Title: XP_017281580.1 – ubiquitin-conjugating enzyme E2 variant 2, Kryptolebias marmoratus

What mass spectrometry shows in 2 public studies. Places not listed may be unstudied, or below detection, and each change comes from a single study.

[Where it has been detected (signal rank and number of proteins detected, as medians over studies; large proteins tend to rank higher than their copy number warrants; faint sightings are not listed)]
* brain: no. 240 of 810 (1 study)
* gonad: no. 240 of 370 (1 study)
* liver: no. 400 of 800 (1 study)
* forebrain: no. 560 of 1200 (1 study)